**Chlorocebus sabaeus Acyl-CoA synthetase family member 3 (ACSF3)**

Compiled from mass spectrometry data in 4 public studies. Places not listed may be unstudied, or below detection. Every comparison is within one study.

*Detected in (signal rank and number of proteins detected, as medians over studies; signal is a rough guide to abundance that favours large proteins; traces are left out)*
  Vero E6 cells [no. 2900 of 5100 (2 studies, 2600 to 3100)]
  Vero E6 cells (Chlorocebus sabaeus with Severe acute respiratory syndrome coronavirus 2) [no. 2700 of 4400 (3 studies, 1800 to 3200)]
  COS-7 cells [no. 4000 of 7900 (1 study)]